## TAGLN3 Transgelin-3 in Bos taurus

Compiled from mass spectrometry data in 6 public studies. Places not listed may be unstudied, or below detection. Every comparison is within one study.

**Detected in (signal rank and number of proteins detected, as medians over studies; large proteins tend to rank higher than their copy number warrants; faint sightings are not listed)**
• cerebral cortex [rank 210 of 1200 (1 study)]
• vitreous humor [rank 220 of 1200 (1 study)]
• arcuate nucleus [rank 710 of 4300 (1 study)]
• myoblasts [rank 1300 of 4800 (1 study)]
• anterior pituitary [rank 1300 of 3800 (1 study)]

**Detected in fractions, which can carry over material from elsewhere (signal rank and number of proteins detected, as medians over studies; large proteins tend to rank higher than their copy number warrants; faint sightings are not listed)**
• vitreous humor, extracellular vesicles [rank 150 of 970 (1 study)]
• rod outer segments, membranes [rank 560 of 2900 (1 study)]

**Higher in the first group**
• conventional differentiation medium vs undifferentiated myoblasts in myoblast medium — primary bovine myoblast lines derived from skeletal muscle and expanded in culture — 1.9-fold (n=2)